## BCL2L15 – Bcl-2-like protein 15, Homo sapiens

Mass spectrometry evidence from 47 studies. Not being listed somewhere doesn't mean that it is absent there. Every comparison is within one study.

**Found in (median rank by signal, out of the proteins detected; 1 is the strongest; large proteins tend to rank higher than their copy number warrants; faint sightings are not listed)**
• jejunal enterocytes — no. 420 of 6200 (1 study)
• jejunal mucosa — no. 800 of 6400 (1 study)
• colon goblet cells — no. 1400 of 6800 (1 study)
• neutrophils — no. 1100 of 3200 (3 studies, 1100 to 2100)
• pancreas — no. 1600 of 5400 (2 studies)
• ileum — no. 1600 of 3500 (1 study)
• low-density neutrophils — no. 1700 of 3200 (1 study)
• exocrine pancreas — no. 2300 of 5800 (2 studies, 1900 to 2600)
• ascending colon — no. 1400 of 2300 (1 study)
• intestine — no. 1600 of 2600 (1 study)
• colon — no. 2400 of 5600 (2 studies, 2300 to 2600)
• jejunal enteroids — no. 2700 of 6700 (1 study)
• colorectal tumor — no. 2600 of 6100 (3 studies, 2600 to 4100)
• SW480 cells — no. 3000 of 8200 (4 studies, 1500 to 5500)
• colon mucosa — no. 1900 of 3300 (3 studies, 1500 to 2000)
• SW1463 cells — no. 3300 of 8600 (1 study)
• colon organoids — no. 3100 of 7400 (1 study)
• pancreatic tumor — no. 3300 of 8200 (2 studies, 2700 to 3800)
• rectal cancer — no. 2400 of 4000 (1 study)
• AGS cells — no. 3100 of 6400 (2 studies, 2800 to 3400)
• bone marrow plasma cells — no. 3000 of 5900 (1 study)
• LS1034 cells — no. 3600 of 7900 (1 study)
• vertebra — no. 3100 of 5700 (1 study)
• intestinal organoid monolayers (Homo sapiens with microbial community) — no. 3300 of 6300 (1 study)
• colorectal adenoma — no. 3300 of 6300 (2 studies, 2400 to 4300)
• exocrine pancreas parenchyma — no. 3400 of 5900 (1 study)
• DLD-1 cells — no. 4100 of 7800 (4 studies, 1500 to 5600)
• SW620 cells — no. 3900 of 7200 (1 study)
• transplanted colon organoids — no. 3900 of 6700 (1 study)
• HCT-15 cells — no. 3600 of 5400 (1 study)
• vertebra bone marrow — no. 3600 of 5400 (1 study)
• pelvis — no. 3700 of 5400 (1 study)
• HT-29 cells — no. 5000 of 9400 (2 studies, 4600 to 5400)
• Calu-3 cells (Homo sapiens with Severe acute respiratory syndrome coronavirus 2) — no. 5000 of 7500 (2 studies, 4900 to 5000)
• gastric cancer cell lines — no. 5200 of 7500 (1 study)

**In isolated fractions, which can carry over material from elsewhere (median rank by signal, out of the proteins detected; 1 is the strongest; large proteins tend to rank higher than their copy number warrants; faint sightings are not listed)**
• SW480 cells, culture medium — no. 800 of 5100 (1 study)

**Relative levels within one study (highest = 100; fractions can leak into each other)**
• large intestine cancer cell lines 100, pancreas cancer cell lines 39, stomach cancer cell lines 37, biliary tract cancer cell lines 19, down to thyroid cancer cells 5
• HCC70 cells 100, HCC1937 cells 18, HCC1569 cells 12, HCC1954 cells 12, down to LCC2 cells 9

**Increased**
• differentiated cells vs stem cells, in differentiated epithelial cells of human colon organoids grown in vitro vs stem cells of human colon organoids grown in vitro: 3.1-fold (n=3)
• goblet cells vs stem cells, in goblet cells of human colon organoids grown in vitro vs stem cells of human colon organoids grown in vitro: 1.7-fold (n=3)
• basal-out suspension culture vs Matrigel culture, both in differentiation medium for 6 days, in human jejunal enteroids derived from adult stem cells: 6.1-fold (n=4)
• apical-out suspension culture vs Matrigel culture, both in differentiation medium for 6 days, in human jejunal enteroids derived from adult stem cells: 12-fold (n=4)

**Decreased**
• squamous cell carcinoma vs adenocarcinoma, in early-stage non-small cell lung cancer tumours: 2-fold (n=32)
• large cell carcinoma vs adenocarcinoma, in early-stage non-small cell lung cancer tumours: 2-fold (n=22)
• large cell neuroendocrine carcinoma vs adenocarcinoma, in early-stage non-small cell lung cancer tumours: 2.9-fold (n=10)
• acidic pH 6.4 vs pH 7.4, both in hypoxia, in human SW1222 colorectal cancer cells: 1.9-fold (n=3)
• SW620 vs SW480 cells, in human SW620 colorectal adenocarcinoma cells vs human SW480 colorectal adenocarcinoma cells: 2.1-fold (n=3)

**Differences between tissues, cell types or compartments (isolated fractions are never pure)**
• islets vs exocrine tissue, non-pregnant, in Homo sapiens: 3.2-fold lower (n=6)